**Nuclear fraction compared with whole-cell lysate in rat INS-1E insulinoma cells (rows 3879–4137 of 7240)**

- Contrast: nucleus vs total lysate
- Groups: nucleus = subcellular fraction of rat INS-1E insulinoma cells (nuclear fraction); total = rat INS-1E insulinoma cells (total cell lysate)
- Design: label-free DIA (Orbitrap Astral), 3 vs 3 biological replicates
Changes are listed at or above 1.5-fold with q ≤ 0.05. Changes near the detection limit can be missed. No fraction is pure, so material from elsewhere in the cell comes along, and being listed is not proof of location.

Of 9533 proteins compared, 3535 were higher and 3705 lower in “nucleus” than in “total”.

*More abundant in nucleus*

| gene | description | fold change |
| --- | --- | --- |
| Setd5 | SET domain containing 5 | 3.6x |
| Slc38a9 | Neutral amino acid transporter 9 | 3.6x |
| Epb41l5 | Band 4.1-like protein 5 | 3.6x |
| Rbmx2 | RNA-binding motif protein, X-linked 2 | 3.6x |
| Lrrc49 | Leucine-rich repeat-containing protein 49 | 3.6x |
| Stag2 | Cohesin subunit SA | 3.6x |
| Slc25a16 | Solute carrier family 25 member 16 | 3.6x |
| Hira | Protein HIRA | 3.6x |
| Ilf3 | Interleukin enhancer-binding factor 3 | 3.6x |
| Zmat5 | Zinc finger, matrin type 5 | 3.6x |
| Nipsnap1 | Nipsnap homolog 1 | 3.6x |
| Fbrsl1 | Fibrosin-like 1 | 3.6x |
| Gnb5 | Guanine nucleotide-binding protein subunit beta-5 | 3.6x |
| Fastk | Fas-activated serine/threonine kinase | 3.6x |
| Smc3 | Structural maintenance of chromosomes protein | 3.6x |
| Nphp1 | Nephrocystin-1 | 3.6x |
| Zfp955b | Zinc finger protein 955B | 3.6x |
| Amer1 | APC membrane recruitment protein 1 | 3.6x |
| Cchcr1 | Coiled-coil alpha-helical rod protein 1 | 3.6x |
| Armcx2 | Armadillo repeat containing, X-linked 2 | 3.6x |
| Numbl | Numb-like protein | 3.6x |
| Rbm47 | RNA-binding protein 47 | 3.6x |
| Xrn2 | 5'-3' exoribonuclease | 3.6x |
| Slc9b2 | Solute carrier family 9 member B2 | 3.6x |
| Cdk17 | Cyclin-dependent kinase 17 | 3.6x |
| Gatad2b | GATA zinc finger domain containing 2B | 3.6x |
| Ebf3 | Transcription factor COE3 | 3.6x |
| Trappc14 | Trafficking protein particle complex subunit 14 | 3.6x |
| Srek1ip1 | SREK1-interacting protein 1 | 3.6x |
| Taf13 | Transcription initiation factor TFIID subunit 13 | 3.6x |
| Rpl35 | Large ribosomal subunit protein uL29 | 3.6x |
| Trpm7 | Transient receptor potential cation channel subfamily M member 7 | 3.6x |
| Nova2 | NOVA alternative splicing regulator 2 | 3.6x |
| C1qtnf6 | Complement C1q tumor necrosis factor-related protein 6 | 3.5x |
| Epha7 | Ephrin type-A receptor 7 | 3.5x |
| Atp1b1 | Sodium/potassium-transporting ATPase subunit beta-1 | 3.5x |
| Tbc1d19 | TBC1 domain family, member 19 | 3.5x |
| Ndufaf1 | Complex I intermediate-associated protein 30, mitochondrial | 3.5x |
| Nol11 | Nucleolar protein 11 | 3.5x |
| Zfp236 | Zinc finger protein 236 | 3.5x |
| Tamalin | General receptor for phosphoinositides 1-associated scaffold protein | 3.5x |
| Cacna1c | Voltage-dependent L-type calcium channel subunit alpha | 3.5x |
| Btbd3 | BTB domain containing 3 | 3.5x |
| Ttll1 | Polyglutamylase complex subunit TTLL1 | 3.5x |
| Brwd1 | Bromodomain and WD repeat-containing protein 1 | 3.5x |
| H4c2 | Histone H4 | 3.5x |
| Rfx3 | Transcription factor RFX3 | 3.5x |
| Arhgap23 | Rho GTPase activating protein 23 | 3.5x |
| Szt2 | SZT2 subunit of KICSTOR complex | 3.5x |
| Mad2l2 | Mitotic spindle assembly checkpoint protein MAD2B | 3.5x |
| Nr2f1 | Nuclear receptor subfamily 2, group F, member 1 | 3.5x |
| Rnf217 | RBR-type E3 ubiquitin transferase | 3.5x |
| Atp6v0a1 | V-type proton ATPase 116 kDa subunit a 1 | 3.5x |
| Zfp267 | Zinc finger protein 267 | 3.5x |
| Ankrd11 | Ankyrin repeat domain-containing protein 11 | 3.5x |
| Atad5 | ATPase family AAA domain-containing protein 5 | 3.5x |
| Gtf2h4 | General transcription factor IIH subunit 4 | 3.5x |
| Cldn12 | Claudin-12 | 3.5x |
| Fxr2 | FMR1 autosomal homolog 2 | 3.5x |
| Cep76 | Centrosomal protein of 76 kDa | 3.5x |
| Atp6v0d1 | V-type proton ATPase subunit | 3.5x |
| Smc1a | Structural maintenance of chromosomes protein | 3.5x |
| Palm3 | Paralemmin 3 | 3.5x |
| Zfp146 | Zinc finger protein OZF | 3.5x |
| Fxr1 | RNA-binding protein FXR1 | 3.5x |
| Isy1 | Pre-mRNA-splicing factor ISY1 homolog | 3.5x |
| Ctcf | Transcriptional repressor CTCF | 3.5x |
| Dtna | Dystrobrevin | 3.5x |
| Cep72 | Centrosomal protein of 72 kDa | 3.5x |
| Utrn | Utrophin | 3.5x |
| Myrip | Rab effector MyRIP | 3.5x |
| Pxdn | Peroxidasin | 3.5x |
| Trim62 | Tripartite motif-containing 62 | 3.5x |
| Rpl23al1 | Large ribosomal subunit protein uL23 | 3.5x |
| Wdr24 | GATOR2 complex protein WDR24 | 3.5x |
| Zfp131 | Zinc finger protein 131 | 3.5x |
| Oip5 | Opa interacting protein 5 | 3.5x |
| Fam234a | Protein FAM234A | 3.5x |
| Kiaa1958 | KIAA1958 homolog | 3.5x |
| Fastkd3 | FAST kinase domain-containing protein 3, mitochondrial | 3.5x |
| Pmf1 | Polyamine-modulated factor 1 | 3.5x |
| Zfp281 | Zinc finger protein 281 | 3.4x |
| Rpl39 | Large ribosomal subunit protein eL39 | 3.4x |
| Foxn3 | Forkhead box protein N3 | 3.4x |
| Fosl2 | Fos-related antigen 2 | 3.4x |
| Myo10 | Unconventional myosin-X | 3.4x |
| Pdik1l | Serine/threonine-protein kinase PDIK1L | 3.4x |
| Spag5 | Sperm associated antigen 5 | 3.4x |
| Slit1 | Slit homolog 1 protein | 3.4x |
| Zfp2 | Zinc finger protein 2 | 3.4x |
| Zfp622 | Cytoplasmic 60S subunit biogenesis factor ZNF622 | 3.4x |
| Zfp658 | Zinc finger protein 658 | 3.4x |
| Mrto4 | Ribosome assembly factor mrt4 | 3.4x |
| Itprid2 | ITPR interacting domain containing 2 | 3.4x |
| Pkdcc | Extracellular tyrosine-protein kinase PKDCC | 3.4x |
| Hip1 | Huntingtin interacting protein 1 | 3.4x |
| Jakmip1 | Janus kinase and microtubule-interacting protein 1 | 3.4x |
| Hyal2 | Hyaluronidase | 3.4x |
| Dpep1 | Dipeptidase 1 | 3.4x |
| Fstl5 | Follistatin-like 5 | 3.4x |
| Nckipsd | NCK interacting protein with SH3 domain | 3.4x |
| Msl2 | MSL complex subunit 2 | 3.4x |
| Depdc1b | DEP domain-containing protein 1B | 3.4x |
| Sap30bp | SAP30 binding protein | 3.4x |
| Mpp7 | MAGUK p55 subfamily member 7 | 3.4x |
| Zfp428 | Zinc finger protein 428 | 3.4x |
| Cwf19l2 | CWF19-like protein 2 | 3.4x |
| Dhx40 | Probable ATP-dependent RNA helicase DHX40 | 3.4x |
| Zbtb40 | Zinc finger and BTB domain containing 40 | 3.4x |
| Poldip3 | DNA polymerase delta interacting protein 3 | 3.4x |
| Zfp866 | Zinc finger protein 866 | 3.4x |
| Cltc | Clathrin heavy chain | 3.4x |
| Jmy | Junction mediating and regulatory protein, p53 cofactor | 3.4x |
| Pclo | Protein piccolo | 3.4x |
| Bcl2l11 | Bcl-2-like protein 11 | 3.4x |
| Grip2 | Glutamate receptor interacting protein 2 | 3.4x |
| Scml2 | Scm polycomb group protein like 2 | 3.4x |
| Map7d1 | MAP7 domain-containing protein 1 | 3.4x |
| Ahr | Aryl hydrocarbon receptor | 3.4x |
| Ubn1 | Ubinuclein 1 | 3.3x |
| Basp1 | Brain abundant, membrane attached signal protein 1 | 3.3x |
| Wdr59 | WD repeat domain 59 | 3.3x |
| Ap2a2 | AP-2 complex subunit alpha-2 | 3.3x |
| H1-0 | Histone H1.0 | 3.3x |
| Ppp1r13b | Protein phosphatase 1, regulatory subunit 13B | 3.3x |
| Ceacam1 | Cell adhesion molecule CEACAM1 | 3.3x |
| Tfap4 | Transcription factor AP-4 | 3.3x |
| Fbxw8 | F-box/WD repeat-containing protein 8 | 3.3x |
| Nrxn1 | Neurexin-1 | 3.3x |
| Sema3e | Semaphorin 3E | 3.3x |

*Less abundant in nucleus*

| gene | description | fold change |
| --- | --- | --- |
| Maz | MYC associated zinc finger protein | 3x |
| Hsd17b4 | Peroxisomal multifunctional enzyme type 2 | 3x |
| Irs2 | Insulin receptor substrate 2 | 3x |
| Selenoh | Selenoprotein H | 3x |
| Ppm1h | Protein phosphatase 1H | 3x |
| Sphk2 | sphingosine kinase | 3x |
| Stx18 | Syntaxin-18 | 3x |
| Prim1 | DNA primase | 3x |
| Mkln1 | Muskelin | 3x |
| Tut1 | Elongation factor 1-gamma | 3x |
| Syap1 | Synapse-associated protein 1 | 3x |
| Eef1d | Elongation factor 1-delta | 3x |
| Fam210a | Protein FAM210A | 3x |
| Pck2 | Phosphoenolpyruvate carboxykinase | 3x |
| Mrpl54 | Large ribosomal subunit protein mL54 | 3x |
| Vps26c | Vacuolar protein sorting-associated protein 26C | 3x |
| Echs1 | Enoyl-CoA hydratase, mitochondrial | 3x |
| Bloc1s4 | Biogenesis of lysosomal organelles complex 1 subunit 4 | 3x |
| Prkaa2 | 5'-AMP-activated protein kinase catalytic subunit alpha-2 | 3x |
| Foxo1 | Forkhead box protein O1 | 3x |
| Scfd2 | Sec1 family domain containing 2 | 3x |
| Osbpl9 | Oxysterol-binding protein | 3x |
| Acaa2 | Acetyl-CoA acyltransferase 2 | 3x |
| Chd1l | Chromodomain helicase DNA binding protein 1-like | 3x |
| Pik3c3 | Phosphatidylinositol 3-kinase catalytic subunit type 3 | 3x |
| Ncoa6 | Nuclear receptor coactivator 6 | 3x |
| Pola2 | DNA polymerase alpha subunit B | 3x |
| Iars2 | Isoleucine--tRNA ligase, mitochondrial | 3x |
| Nadk2 | NAD kinase 2, mitochondrial | 3x |
| Sdhd | Succinate dehydrogenase [ubiquinone] cytochrome b small subunit, mitochondrial | 3x |
| Lpin2 | phosphatidate phosphatase | 3x |
| Samd4b | Sterile alpha motif domain containing 4B | 3x |
| Coq6 | Ubiquinone biosynthesis monooxygenase COQ6, mitochondrial | 3x |
| Tns2 | Eukaryotic translation initiation factor 4B | 3x |
| Dguok | Deoxyguanosine kinase | 3x |
| Cs | Citrate synthase | 3x |
| Ripk2 | Receptor-interacting serine/threonine-protein kinase 2 | 3x |
| Rtn4 | Reticulon-4 | 3x |
| Melk | non-specific serine/threonine protein kinase | 3x |
| Rfxap | Regulatory factor X-associated protein | 3x |
| Cxhxorf38 | RGD1565685 protein | 3x |
| Strip1 | Striatin-interacting protein 1 | 3x |
| Nfkbie | NF-kappa-B inhibitor epsilon | 3x |
| Llgl1 | Lethal(2) giant larvae protein homolog 1 | 3x |
| Cyfip1 | Cytoplasmic FMR1-interacting protein | 3x |
| Nek4 | non-specific serine/threonine protein kinase | 3x |
| Zwint | Outer kinetochore KNL1 complex subunit ZWINT | 3x |
| Cat | Catalase | 3x |
| Clip2 | CAP-GLY domain containing linker protein 2 | 3x |
| Ddi2 | DNA damage inducible 1 homolog 2 | 3x |
| Trmt2a | tRNA (uracil-5-)-methyltransferase homolog A | 3x |
| Commd4 | COMM domain containing 4 | 3x |
| Eif1a | Eukaryotic translation initiation factor 4C | 3x |
| Snx29 | Sorting nexin 29 | 3x |
| Agpat4 | 1-acyl-sn-glycerol-3-phosphate acyltransferase delta | 3x |
| Pcyox1l | Pcyox1l protein | 3x |
| Ak4 | Adenylate kinase 4, mitochondrial | 3x |
| Plekhf2 | Pleckstrin homology domain-containing family F member 2 | 3x |
| Copg2 | Coatomer subunit gamma | 3x |
| Parp1 | Poly [ADP-ribose] polymerase 1 | 3x |
| Fbxo2 | F-box protein 2 | 3x |
| Mindy2 | Ubiquitin carboxyl-terminal hydrolase | 2.9x |
| Pdia3 | Protein disulfide-isomerase A3 | 2.9x |
| Emc4 | ER membrane protein complex subunit 4 | 2.9x |
| Golga5 | Golgin subfamily A member 5 | 2.9x |
| Sucla2 | Succinate--CoA ligase | 2.9x |
| Dock5 | Dedicator of cytokinesis 5 | 2.9x |
| Etfdh | Electron transfer flavoprotein-ubiquinone oxidoreductase, mitochondrial | 2.9x |
| Dgkh | Diacylglycerol kinase | 2.9x |
| Znrf2 | E3 ubiquitin-protein ligase ZNRF2 | 2.9x |
| Nfatc2ip | NFATC2-interacting protein | 2.9x |
| LOC134481691 | Taurine upregulated gene 1 | 2.9x |
| Yipf3 | Protein YIPF3 | 2.9x |
| Camlg | Guided entry of tail-anchored proteins factor CAMLG | 2.9x |
| Usp9x | ubiquitinyl hydrolase 1 | 2.9x |
| Rchy1 | RING finger and CHY zinc finger domain-containing protein 1 | 2.9x |
| Pald1 | Paladin | 2.9x |
| Cluh | Clustered mitochondria protein homolog | 2.9x |
| Gatm | Glycine amidinotransferase | 2.9x |
| Gfer | FAD-linked sulfhydryl oxidase ALR | 2.9x |
| Sos2 | SOS Ras/Rho guanine nucleotide exchange factor 2 | 2.9x |
| Ric8a | Chaperone Ric-8A | 2.9x |
| Aldh4a1 | Multifunctional fusion protein | 2.9x |
| Washc3 | WASH complex subunit 3 | 2.9x |
| Rrn3 | RRN3 homolog, RNA polymerase I transcription factor | 2.9x |
| Fgd6 | FYVE, RhoGEF and PH domain containing 6 | 2.9x |
| Gatd3a | Glutamine amidotransferase class 1 domain containing 3A | 2.9x |
| Spint2 | Kunitz-type protease inhibitor 2 | 2.9x |
| Crebbp | histone acetyltransferase | 2.9x |
| Mospd2 | Motile sperm domain-containing protein 2 | 2.9x |
| Spc24 | Kinetochore protein Spc24 | 2.9x |
| Fhl1 | Four and a half LIM domains protein 1 | 2.9x |
| Cog1 | Conserved oligomeric Golgi complex subunit 1 | 2.9x |
| Ap4s1 | AP complex subunit sigma | 2.9x |
| Commd5 | COMM domain-containing protein 5 | 2.9x |
| Msrb2 | Methionine-R-sulfoxide reductase B2, mitochondrial | 2.9x |
| Tmem208 | Transmembrane protein 208 | 2.9x |
| Cc2d1a | Coiled-coil and C2 domain-containing protein 1A | 2.9x |
| Ppp3r1 | Calcineurin subunit B type 1 | 2.9x |
| Copb2 | Coatomer subunit beta' | 2.9x |
| Repin1 | DNA-binding protein REPIN1 | 2.9x |
| Polr1c | DNA-directed RNA polymerases I and III subunit RPAC1 | 2.9x |
| Commd10 | COMM domain containing 10 | 2.9x |
| Enpp5 | Ectonucleotide pyrophosphatase/phosphodiesterase family member 5 | 2.9x |
| Tmem229a | Transmembrane protein 229A | 2.9x |
| Vps26a | Vacuolar protein sorting-associated protein 26A | 2.9x |
| Opa3 | Outer mitochondrial membrane lipid metabolism regulator OPA3 | 2.9x |
| Trim44 | Tripartite motif-containing protein 44 | 2.9x |
| Rpap2 | RNA polymerase II subunit B1 CTD phosphatase Rpap2 | 2.9x |
| C19h16orf87 | Similar to human chromosome 16 open reading frame 87 | 2.9x |
| Abcf2 | ATP binding cassette subfamily F member 2 | 2.9x |
| Brsk1 | Serine/threonine-protein kinase BRSK1 | 2.9x |
| Rnf34 | E3 ubiquitin-protein ligase RNF34 | 2.9x |
| Ap3d1 | AP-3 complex subunit delta-1 | 2.9x |
| Dnajc6 | Auxilin | 2.9x |
| Parp4 | Poly [ADP-ribose] polymerase | 2.9x |
| Tmem161a | Transmembrane protein 161A | 2.9x |
| Eif2s1 | Eukaryotic translation initiation factor 2 subunit 1 | 2.9x |
| Sumf2 | Inactive C-alpha-formylglycine-generating enzyme 2 | 2.9x |
| Acot3 | Acyl-CoA thioesterase 3 | 2.9x |
| Cuta | Protein CutA | 2.9x |
| Nedd4l | E3 ubiquitin-protein ligase NEDD4-like | 2.9x |
| Cnpy3 | Protein canopy homolog 3 | 2.9x |
| Dennd10 | DENN domain containing 10 | 2.9x |
| Polr3h | DNA-directed RNA polymerase subunit | 2.9x |
| Anln | Anillin, actin binding protein | 2.9x |
| Abi1 | Abl interactor 1 | 2.9x |
| Dnajc1 | DnaJ homolog subfamily C member 1 | 2.9x |
| Coq8b | Atypical kinase COQ8B, mitochondrial | 2.9x |